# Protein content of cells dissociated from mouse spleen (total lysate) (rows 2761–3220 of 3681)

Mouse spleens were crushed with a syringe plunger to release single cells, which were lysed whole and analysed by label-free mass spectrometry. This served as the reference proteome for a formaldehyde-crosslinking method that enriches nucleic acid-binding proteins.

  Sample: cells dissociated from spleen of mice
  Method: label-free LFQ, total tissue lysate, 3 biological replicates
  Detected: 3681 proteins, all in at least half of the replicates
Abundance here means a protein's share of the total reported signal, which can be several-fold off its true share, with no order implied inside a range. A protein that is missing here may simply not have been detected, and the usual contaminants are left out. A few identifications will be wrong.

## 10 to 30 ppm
  Aaas
  Abcb10
  Abcd3
  Abcf3
  Abhd17b
  Abhd6
  Abr
  Acsf3
  Adar
  Adissp
  Ado
  Agap2
  Akap8l
  Akr1c13
  Alg8
  Ankle2
  Ano10
  Ap1s1
  Ap1s3
  Ap2s1
  Apoe
  Arhgef7
  Arid1a
  Arid4a
  Arl2
  Arl3
  Arsa
  Ash2l
  Atad2
  Atp11c
  Atp6ap1
  Atp6v0a1
  Atxn3
  Basp1
  Bckdha
  Becn1
  Bola3
  Bpgm
  Btf3l4
  Bud23
  C3
  Cand2
  Carmil2
  Casp2
  Casp7
  Ccdc127
  Ccdc25
  Ccdc51
  Ccz1
  Cd1d1
  Cd247
  Cd27
  Cd2bp2
  Cd40
  Cd82
  Cd9
  Cdk2
  Cdk4
  Cdk5
  Cdkn2aipnl
  Cert1
  Chchd1
  Chmp1a
  Chmp2a
  Cirbp
  Clcn7
  Clp1
  Clpx
  Cltb
  Cmah
  Cmc2
  Cmtm7
  Cnot10
  Cnot2
  Cnot6l
  Coa7
  Cog3
  Commd1
  Commd2
  Commd5
  Commd9
  Comt
  Cops7b
  Cpm
  Crat
  Ctc1
  Ctsl
  Cyb5r1
  Cyld
  Dars2
  Dcakd
  Dctn6
  Ddx20
  Ddx41
  Ddx47
  Dennd3
  Denr
  Dhdh
  Dido1
  Dimt1
  Dip2b
  Dis3l
  Dnaja4
  Dpp7
  Dtd1
  Ears2
  Echdc1
  Eed
  Eif2ak2
  Eif4e3
  Eif4g3
  Elmo2
  Elof1
  Emc3
  Enpp4
  Entpd1
  Epb41l3
  Exoc6
  Exoc7
  Exoc8
  Exog
  Fabp4
  Fahd2a
  Fbxl8
  Fbxo3
  Fcgrt
  Fchsd2
  Fgfr1op2
  Fgr
  Fhl3
  Fibp
  Flad1
  Flot2
  Frmd8
  G6pc3
  Gabpb2
  Gar1
  Gdpd1
  Ggact
  Ggps1
  Gigyf2
  Gla
  Glipr2
  Gmeb1
  Gnl1
  Gnl2
  Gnl3
  Gnpda2
  Gpaa1
  Gpalpp1
  Gpd1
  Gtf3c2
  Gtf3c4
  Gys1
  Hbs1l
  Hddc2
  Heatr3
  Heatr5b
  Hectd3
  Hikeshi
  Hint3
  Hs1bp3
  Hspa2
  Hspbap1
  Htatip2
  Iba57
  Ifit1
  Il2rg
  Inpp5f
  Irf2bp1
  Irf2bp2
  Isg20
  Itga1
  Itgad
  Itgav
  Itprip
  Jchain
  Kat7
  Kdm1a
  Keap1
  Klc4
  Kras
  Ktn1
  Kyat1
  Lactb2
  Las1l
  Leo1
  Limk2
  Lipe
  Lman2l
  Lpp
  Lrrc40
  Lrrc8c
  Lsm1
  Lsm12
  Ly86
  Lyrm4
  Mad2l1
  Maip1
  Mcrip1
  Mcu
  Metap1
  Mettl1
  Mettl14
  Mfn1
  Mfn2
  Mfsd10
  Mocs1
  Mon2
  Mpi
  Mrpl15
  Mrpl17
  Mrpl24
  Mrpl46
  Mrpl50
  Mrpl9
  Mrps11
  Mrps15
  Mrps16
  Mrps2
  Mrps25
  Mrps5
  Mtfr1l
  Mtmr3
  Mtnd1
  Myadm
  Nabp2
  Nbeal2
  Ncapd2
  Ndufaf4
  Nedd9
  Nelfb
  Nelfcd
  Nelfe
  Nemf
  Nfatc2
  Nmd3
  Nol9
  Nop16
  Nop56
  Npl
  Nrf1
  Nsmaf
  Ntaq1
  Nudcd3
  Nudt9
  Nup58
  Odr4
  Otud4
  Oxr1
  P10404 MLV-related proviral Env polyprotein
  Padi4
  Pag1
  Pak1ip1
  Pam16
  Pank4
  Pars2
  Pcid2
  Pde6d
  Pecam1
  Pelp1
  Pggt1b
  Phax
  Pi4k2a
  Pi4ka
  Pi4kb
  Pigk
  Pik3c3
  Pik3cg
  Pin4
  Pla2g15
  Pla2g4a
  Plcl2
  Plekha2
  Plgrkt
  Plp2
  Podxl
  Pold3
  Poldip2
  Polr2d
  Polr2e
  Polr2g
  Pou2f1
  Ppif
  Ppil2
  Ppp1r21
  Ppp2r2d
  Ppp2r5e
  Ppp3r1
  Ppp4r1
  Pptc7
  Prim2
  Prpf18
  Prune1
  Psme4
  Pspc1
  Ptprf
  Pus7l
  Q8C708 Transmembrane protein C16orf54 homolog
  Q8WUR0 Protein C19orf12 homolog
  Q91V76 Ester hydrolase C11orf54 homolog
  Qrsl1
  Rabgef1
  Rabggta
  Ralgps2
  Rap2c
  Rbbp5
  Rbm42
  Rbm7
  Rbx1
  Rcor1
  Reps1
  Rfc4
  Rgs3
  Rhof
  Rhot2
  Rif1
  Rmdn3
  Rnf126
  Rnf2
  Rnf31
  Rpp30
  Rps6ka4
  Rrp1
  Rusf1
  Saal1
  Samd9l
  Sap30bp
  Scfd2
  Scyl1
  Scyl2
  Sdcbp
  Sel1l
  Selenos
  Serpina3k/Serpina3m
  Setd3
  Sh3glb2
  Siae
  Sike1
  Sirt5
  Skap2
  Slamf1
  Slc12a6
  Slc22a21/Slc22a5
  Slc25a19
  Slc25a22
  Slc9a9
  Slirp
  Smg6
  Smyd5
  Snapin
  Snx15
  Snx17
  Snx20
  Snx30
  Spg21
  Sptlc1
  Srrm1
  Stam
  Stambpl1
  Stard5
  Stn1
  Strip1
  Strn4
  Stx5
  Stxbp5
  Syap1
  Syf2
  Synj1
  Syvn1
  Tacc1
  Tapbpl
  Tars2
  Tbc1d10a
  Tbc1d5
  Tbcel
  Tbl2
  Tbrg4
  Thoc3
  Timm10b
  Timm17b
  Timp3
  Tk2
  Tmco1
  Tmed3
  Tmed4
  Tmem168
  Tmem222
  Tmem263
  Tmem65
  Tmx4
  Tnik
  Tnpo2
  Tom1
  Top3b
  Tor1b
  Tp53bp1
  Tpr
  Trabd
  Traf2
  Trappc1
  Trappc4
  Trappc6b
  Trim34a
  Trip12
  Trmt1
  Trmt1l
  Trmt6
  Tspan14
  Tssc4
  Tut4
  Txlna
  Uba5
  Ubac2
  Ube2a
  Ube2e1
  Ube2f/Ube2fb
  Ube2j1
  Ube2v2
  Ubl4a
  Ubl7
  Ugdh
  Urm1
  Uvrag
  Vamp7
  Vars2
  Vav2
  Vcam1
  Vil1
  Vipas39
  Vps13c
  Vps18
  Vps26c
  Vps39
  Vps45
  Vps4a
  Washc2
  Wdr48
  Wdr6
  Wdr70
  Wdr73
  Wdr81
  Wrnip1
  Xab2
  Xdh
  Xpo4
  Xrn1
  Yif1b
  Ythdf3
  Zc3hc1
  Znf638
  Znf830
  Zranb2
  Zw10

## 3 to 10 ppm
  Anapc5
  Ascc1
  Ciao3
  Gba2
  Mphosph6
  Parp14